**Triticum aestivum LOC123123007 (Thioredoxin domain-containing protein)**

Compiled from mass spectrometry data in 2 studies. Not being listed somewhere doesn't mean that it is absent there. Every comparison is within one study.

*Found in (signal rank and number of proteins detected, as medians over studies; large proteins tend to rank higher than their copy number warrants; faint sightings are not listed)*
* root — no. 1900 of 6100 (1 study)
* leaf — no. 2700 of 4100 (1 study)

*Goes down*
* leaves of hydroponically grown wheat seedlings (cultivar Leningradskaya 6); drought (20% PEG-6000, 8 days) vs control: 1.5-fold (n=3)